DBP, Major DNA-binding protein, Human herpesvirus 1

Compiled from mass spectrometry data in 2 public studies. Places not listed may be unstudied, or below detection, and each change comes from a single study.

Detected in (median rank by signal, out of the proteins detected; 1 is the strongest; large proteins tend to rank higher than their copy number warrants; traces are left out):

- monocyte-derived mature dendritic cells (Homo sapiens with Human alphaherpesvirus 2) [rank 200 of 3900 (1 study)]
- monocyte-derived mature dendritic cells (Homo sapiens with Human alphaherpesvirus 1) [rank 210 of 3900 (1 study)]
- mature monocyte-derived dendritic cells (Homo sapiens with human herpesvirus 2) [rank 230 of 3800 (1 study)]
- mature monocyte-derived dendritic cells (Homo sapiens with human herpesvirus 1) [rank 240 of 3800 (1 study)]
- iPSC-derived neurons (Homo sapiens with Human alphaherpesvirus 1) [rank 1100 of 8400 (1 study)]
- iPSC-derived neurons (Homo sapiens with Human gammaherpesvirus 4) [rank 3200 of 8400 (1 study)]

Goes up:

- human iPSC-derived (KOLF2.1J) neurons differentiated for 21 days | HSV-1 (MOI 0.1, 5 days) vs mock infection | 29x (n=3)
- human iPSC-derived (KOLF2.1J) neurons differentiated for 21 days | HSV-1 (MOI 1, 5 days) vs mock infection | 24x (n=3)
- human iPSC-derived (KOLF2.1J) neurons differentiated for 21 days | HSV-1 (MOI 5, 5 days) vs mock infection | 21x (n=3)
- monocyte-derived mature dendritic cells generated in culture from human blood | HSV-1 infection (8 h) vs mock infection | quantified only in HSV-1 8 h (n=3)
- monocyte-derived mature dendritic cells generated in culture from human blood | HSV-2 infection (16 h) vs mock infection | quantified only in HSV-2 16 h (n=3)